Title: Caenorhabditis elegans CYLinDromatosis (Human disease gene) homolog (cyld-1)

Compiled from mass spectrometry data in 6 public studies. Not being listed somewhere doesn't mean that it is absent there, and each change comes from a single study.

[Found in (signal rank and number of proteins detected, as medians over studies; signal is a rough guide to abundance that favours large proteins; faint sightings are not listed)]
* young adult  rank 3200 of 5200 (2 studies, 3100 to 3300)

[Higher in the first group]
* whole L1 larvae of Caenorhabditis elegans (wild type N2); UV-B (60 mJ/cm2, 6 h) vs mock treatment: 1.6-fold (n=5)
* whole L1 larvae of Caenorhabditis elegans lin-52(n771) mutants; UV-B (60 mJ/cm2, 6 h) vs mock treatment: 1.5-fold (n=5)
* insoluble protein aggregates from Caenorhabditis elegans; day 6 vs day 0, wild type: 1.8-fold (n=3)
* whole adult C. elegans worms; daf-2(e1370) vs wild type, both at day 15 of adulthood: 29-fold (n=4)
* whole adult Caenorhabditis elegans worms fed E. coli HT115; adult day 12 vs adult day 2, both control RNAi: 1.7-fold (n=5)